gpx-1 – Glutathione peroxidase 1, Caenorhabditis elegans [O02621]

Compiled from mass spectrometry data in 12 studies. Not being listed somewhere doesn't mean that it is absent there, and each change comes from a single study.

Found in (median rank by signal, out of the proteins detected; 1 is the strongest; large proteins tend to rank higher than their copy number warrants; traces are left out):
- L4 larva: #810 of 6000 (1 study)
- whole animal: #2000 of 5200 (2 studies, 1200 to 2800)
- young adult: #2100 of 5200 (2 studies, 1800 to 2500)
- larva: #1800 of 3300 (1 study)
- dauer larva: #1800 of 3100 (1 study)
- whole body: #2600 of 5200 (4 studies, 1800 to 3000)
- whole organism: #2800 of 4500 (3 studies, 1900 to 2900)

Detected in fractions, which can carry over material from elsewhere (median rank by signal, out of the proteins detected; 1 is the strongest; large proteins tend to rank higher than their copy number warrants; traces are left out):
- L4 larva, mitochondria: #1400 of 5900 (1 study)

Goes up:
- whole adult C. elegans worms | day 5 vs day 1 of adulthood, wild type | 2.7-fold (n=4)
- whole adult C. elegans worms | daf-2(e1370) vs wild type, both at day 15 of adulthood | 4.1-fold (n=4)